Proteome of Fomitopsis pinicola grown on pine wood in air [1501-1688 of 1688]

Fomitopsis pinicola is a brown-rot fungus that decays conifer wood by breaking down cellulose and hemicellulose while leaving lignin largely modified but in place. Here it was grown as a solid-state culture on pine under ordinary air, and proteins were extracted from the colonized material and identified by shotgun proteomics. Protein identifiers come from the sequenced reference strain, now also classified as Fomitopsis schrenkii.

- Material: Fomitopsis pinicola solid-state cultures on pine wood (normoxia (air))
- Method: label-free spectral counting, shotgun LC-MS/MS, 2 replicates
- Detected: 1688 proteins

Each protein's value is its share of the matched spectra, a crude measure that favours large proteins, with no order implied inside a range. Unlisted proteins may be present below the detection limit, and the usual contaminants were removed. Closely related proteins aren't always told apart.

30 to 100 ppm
Gene	Name
cyn1	Cyanate hydratase
FOMPIDRAFT_1015111	DUF962-domain-containing protein
FOMPIDRAFT_1022013	RNA-binding domain-containing protein
FOMPIDRAFT_1022051	Uncharacterized protein
FOMPIDRAFT_1022157	Methyltransferase domain-containing protein
FOMPIDRAFT_1022234	AAA+ ATPase domain-containing protein
FOMPIDRAFT_1022273	Sucraseferredoxin-like protein
FOMPIDRAFT_1022350	Uncharacterized protein
FOMPIDRAFT_1022425	GTP-binding protein RAB5
FOMPIDRAFT_1022626	Hydroxymethylglutaryl-CoA synthase
FOMPIDRAFT_1022642	Small ribosomal subunit protein mS29
FOMPIDRAFT_1022705	Uncharacterized protein
FOMPIDRAFT_1022839	Mitochondrial import inner membrane translocase subunit TIM50
FOMPIDRAFT_1023037	1-(5-phosphoribosyl)-5-[(5-phosphoribosylamino)methylideneamino] imidazole-4-carboxamide isomerase
FOMPIDRAFT_1023142	Uncharacterized protein
FOMPIDRAFT_1023341	Dienelactone hydrolase domain-containing protein
FOMPIDRAFT_1024110	Uncharacterized protein
FOMPIDRAFT_1024264	Ribosomal protein L21e
FOMPIDRAFT_1024319	Uncharacterized protein
FOMPIDRAFT_1024484	1-acyl-sn-glycerol-3-phosphate acyltransferase
FOMPIDRAFT_1024493	Poly(A) polymerase
FOMPIDRAFT_1024747	Uncharacterized protein
FOMPIDRAFT_1024897	Mitochondrial carrier
FOMPIDRAFT_1025071	CobW/HypB/UreG nucleotide-binding domain-containing protein
FOMPIDRAFT_1025177	non-specific serine/threonine protein kinase
FOMPIDRAFT_1025244	P/Homo B domain-containing protein
FOMPIDRAFT_1025452	Uncharacterized protein
FOMPIDRAFT_1025567	Ribosome maturation protein SDO1/SBDS N-terminal domain-containing protein
FOMPIDRAFT_1025604	40S ribosomal protein S17
FOMPIDRAFT_1025740	Ubiquitin-conjugating enzyme E2 1
FOMPIDRAFT_1027030	40S ribosomal protein S21
FOMPIDRAFT_1027795	RraA-like protein
FOMPIDRAFT_1027978	Peroxisomal biogenesis factor 11
FOMPIDRAFT_1028349	DUF866-domain-containing protein
FOMPIDRAFT_1028520	uS12 prolyl 3,4-dihydroxylase
FOMPIDRAFT_1029101	uracil phosphoribosyltransferase
FOMPIDRAFT_1029351	NADP-dependent oxidoreductase domain-containing protein
FOMPIDRAFT_1030698	Translation initiation factor eIF2B subunit gamma
FOMPIDRAFT_1030789	cyclin-dependent kinase
FOMPIDRAFT_1030989	ABC transporter domain-containing protein
FOMPIDRAFT_1031345	Epoxide hydrolase N-terminal domain-containing protein
FOMPIDRAFT_1033401	Major royal jelly protein
FOMPIDRAFT_1034414	Acetyl-CoA synthetase-like protein
FOMPIDRAFT_1035857	RING-type E3 ubiquitin transferase
FOMPIDRAFT_1036622	Uncharacterized protein
FOMPIDRAFT_1037478	Histone acetyltransferase type B catalytic subunit
FOMPIDRAFT_1037517	agmatinase
FOMPIDRAFT_1037724	Exocyst complex component EXO84
FOMPIDRAFT_1038142	CoA-transferase family III
FOMPIDRAFT_1038163	4-nitrophenylphosphatase
FOMPIDRAFT_1038900	GOLD domain-containing protein
FOMPIDRAFT_1038975	ATP-NAD kinase
FOMPIDRAFT_1038997	Cytochrome P450
FOMPIDRAFT_1039482	Uncharacterized protein
FOMPIDRAFT_1040886	Dynamitin
FOMPIDRAFT_1041202	J domain-containing protein
FOMPIDRAFT_1043035	Fibronectin type-III domain-containing protein
FOMPIDRAFT_1043061	Cytidyltransferase-like domain-containing protein
FOMPIDRAFT_1045665	Phosphatase phospho-type
FOMPIDRAFT_1045896	Small nuclear ribonucleoprotein Sm D3
FOMPIDRAFT_1046173	Survival protein SurE-like phosphatase/nucleotidase domain-containing protein
FOMPIDRAFT_1047112	MHD domain-containing protein
FOMPIDRAFT_1048331	Fe2OG dioxygenase domain-containing protein
FOMPIDRAFT_1048807	Branchpoint-bridging protein
FOMPIDRAFT_1050701	Uncharacterized protein
FOMPIDRAFT_1051490	Mur ligase central domain-containing protein
FOMPIDRAFT_1051909	Uncharacterized protein
FOMPIDRAFT_1053160	DUF6534 domain-containing protein
FOMPIDRAFT_1054474	non-specific serine/threonine protein kinase
FOMPIDRAFT_1054860	DUF1793-domain-containing protein
FOMPIDRAFT_1057159	AB hydrolase-1 domain-containing protein
FOMPIDRAFT_1057671	N-acetyltransferase domain-containing protein
FOMPIDRAFT_1058702	Uncharacterized protein
FOMPIDRAFT_1060173	Tryptophan synthase beta chain-like PALP domain-containing protein
FOMPIDRAFT_1060174	Transmembrane protein 135 N-terminal domain-containing protein
FOMPIDRAFT_1062106	Elongator complex protein 3
FOMPIDRAFT_1062295	Conserved oligomeric Golgi complex subunit 5
FOMPIDRAFT_1063456	DUF1680-domain-containing protein
FOMPIDRAFT_1084330	Uncharacterized protein
FOMPIDRAFT_1111793	pyridoxal 5'-phosphate synthase
FOMPIDRAFT_1111832	Phospho-2-dehydro-3-deoxyheptonate aldolase
FOMPIDRAFT_1113233	Uncharacterized protein
FOMPIDRAFT_1115044	YTH domain-containing protein
FOMPIDRAFT_1120271	NADH:flavin oxidoreductase/NADH oxidase N-terminal domain-containing protein
FOMPIDRAFT_1120275	EthD domain-containing protein
FOMPIDRAFT_1120717	N-acetyltransferase domain-containing protein
FOMPIDRAFT_1121070	F-box domain-containing protein
FOMPIDRAFT_1122806	Serine aminopeptidase S33 domain-containing protein
FOMPIDRAFT_1123315	Ribosomal RNA-processing protein 44
FOMPIDRAFT_1125069	RINT-1 family protein
FOMPIDRAFT_1125111	Mitochondrial import inner membrane translocase subunit Tim21
FOMPIDRAFT_1125594	Methyltransferase domain-containing protein
FOMPIDRAFT_1125795	VWFA domain-containing protein
FOMPIDRAFT_1126952	NADH-cytochrome b5 reductase 1
FOMPIDRAFT_1129114	Uncharacterized protein
FOMPIDRAFT_1129308	Vacuolar protein sorting-associated protein 45
FOMPIDRAFT_1129594	Conserved oligomeric Golgi complex subunit 6
FOMPIDRAFT_1130206	Mitochondrial carrier
FOMPIDRAFT_1130602	ENTH domain-containing protein
FOMPIDRAFT_1131350	Inosine/uridine-preferring nucleoside hydrolase domain-containing protein
FOMPIDRAFT_1132721	PRP3-domain-containing protein
FOMPIDRAFT_1133350	NADP-dependent oxidoreductase domain-containing protein
FOMPIDRAFT_1134284	BRO1 domain-containing protein
FOMPIDRAFT_1138713	SUN domain-containing protein
FOMPIDRAFT_1141059	YjgF-like protein
FOMPIDRAFT_1141306	Glycine cleavage system H protein
FOMPIDRAFT_1142296	Zn(2)-C6 fungal-type domain-containing protein
FOMPIDRAFT_1142855	GST N-terminal domain-containing protein
FOMPIDRAFT_1146333	RRM domain-containing protein
FOMPIDRAFT_1148232	ubiquitinyl hydrolase 1
FOMPIDRAFT_115130	Beta-glucuronidase C-terminal domain-containing protein
FOMPIDRAFT_1154361	Ribosomal protein L29
FOMPIDRAFT_1155463	U2A'/phosphoprotein 32 family A C-terminal domain-containing protein
FOMPIDRAFT_1156034	Zn(2)-C6 fungal-type domain-containing protein
FOMPIDRAFT_1159617	Pantoate--beta-alanine ligase
FOMPIDRAFT_1159700	Importin N-terminal domain-containing protein
FOMPIDRAFT_1159803	Uncharacterized protein
FOMPIDRAFT_1159887	Elongation factor 1 alpha-like protein
FOMPIDRAFT_1160066	Queuosine 5'-phosphate N-glycosylase/hydrolase
FOMPIDRAFT_1161540	Glutamate-rich WD repeat-containing protein 1
FOMPIDRAFT_1162029	Uncharacterized protein
FOMPIDRAFT_1162436	Class E vacuolar protein-sorting machinery protein HSE1
FOMPIDRAFT_1162894	Nascent polypeptide-associated complex subunit beta
FOMPIDRAFT_1163434	Protein kinase domain-containing protein
FOMPIDRAFT_1163886	CNNM transmembrane domain-containing protein
FOMPIDRAFT_1164163	N-acetyltransferase domain-containing protein
FOMPIDRAFT_1165465	NADH:flavin oxidoreductase/NADH oxidase N-terminal domain-containing protein
FOMPIDRAFT_1166648	Protein kinase domain-containing protein
FOMPIDRAFT_124673	Protein YIP
FOMPIDRAFT_124787	SGNH hydrolase-type esterase domain-containing protein
FOMPIDRAFT_131792	Mmc1 C-terminal domain-containing protein
FOMPIDRAFT_132509	Zn(2)-C6 fungal-type domain-containing protein
FOMPIDRAFT_133816	Glycosyltransferase family 15 protein
FOMPIDRAFT_135415	Chromatin-remodeling ATPase INO80
FOMPIDRAFT_141879	Rhamnogalacturonase A/B/Epimerase-like pectate lyase domain-containing protein
FOMPIDRAFT_142699	Mitochondrial carrier
FOMPIDRAFT_143157	ubiquitinyl hydrolase 1
FOMPIDRAFT_143527	Haloacid dehalogenase
FOMPIDRAFT_144313	NAD-binding protein
FOMPIDRAFT_147669	NAD-binding protein
FOMPIDRAFT_149562	RING-type E3 ubiquitin transferase
FOMPIDRAFT_149969	EF-hand domain-containing protein
FOMPIDRAFT_150002	Non-specific serine/threonine protein kinase
FOMPIDRAFT_150069	Protein phosphatase methylesterase 1
FOMPIDRAFT_150110	ubiquitinyl hydrolase 1
FOMPIDRAFT_150536	NAD-binding protein
FOMPIDRAFT_150545	Beta-xylanase
FOMPIDRAFT_151483	Membrane-associated proteins in eicosanoid and glutathione metabolism
FOMPIDRAFT_151623	F-box domain-containing protein
FOMPIDRAFT_153144	SEC7 domain-containing protein
FOMPIDRAFT_156046	Endo-1,3-beta-glucanase-like protein
FOMPIDRAFT_160245	MFS DHA1 protein
FOMPIDRAFT_160311	Glutaredoxin-like protein
FOMPIDRAFT_161116	Tetrapyrrole biosynthesis uroporphyrinogen III synthase
FOMPIDRAFT_161321	Enoyl reductase (ER) domain-containing protein
FOMPIDRAFT_161389	Glycoside hydrolase family 92 protein
FOMPIDRAFT_162459	GH16 domain-containing protein
FOMPIDRAFT_162875	enoyl-[acyl-carrier-protein] reductase
FOMPIDRAFT_42885	BTB domain-containing protein
FOMPIDRAFT_44094	U2 small nuclear ribonucleoprotein A'
FOMPIDRAFT_44288	AB hydrolase-1 domain-containing protein
FOMPIDRAFT_47054	Zn-dependent exopeptidase
FOMPIDRAFT_48283	GST N-terminal domain-containing protein
FOMPIDRAFT_53559	NAD-binding protein
FOMPIDRAFT_53872	Alpha-galactosidase
FOMPIDRAFT_55339	NAD-binding protein
FOMPIDRAFT_60839	C-factor
FOMPIDRAFT_62470	Glucose-methanol-choline oxidoreductase N-terminal domain-containing protein
FOMPIDRAFT_63118	Uncharacterized protein
FOMPIDRAFT_63970	TauD/TfdA-like domain-containing protein
FOMPIDRAFT_66148	NAD-binding protein
FOMPIDRAFT_68535	Rhamnogalacturonase A/B/Epimerase-like pectate lyase domain-containing protein
FOMPIDRAFT_71875	NADH-ubiquinone oxidoreductase
FOMPIDRAFT_76267	NAD-binding protein
FOMPIDRAFT_82811	NADP-dependent oxidoreductase domain-containing protein
FOMPIDRAFT_85324	Acetyl-CoA synthetase-like protein
FOMPIDRAFT_85940	GH18 domain-containing protein
FOMPIDRAFT_87327	NAD-binding protein
FOMPIDRAFT_90148	FAD-binding PCMH-type domain-containing protein
FOMPIDRAFT_97082	Alpha-galactosidase
FOMPIDRAFT_97491	Uncharacterized protein
FOMPIDRAFT_97987	Phosphoribosylaminoimidazole-succinocarboxamide synthase
FOMPIDRAFT_98017	Transcription factor hoxa13
FOMPIDRAFT_98227	Exocyst complex component SEC5
FOMPIDRAFT_98393	Actin cytoskeleton-regulatory complex protein SLA1
FOMPIDRAFT_99721	Heme haloperoxidase family profile domain-containing protein
PSD2	Phosphatidylserine decarboxylase proenzyme 2
RPB2	DNA-directed RNA polymerase subunit beta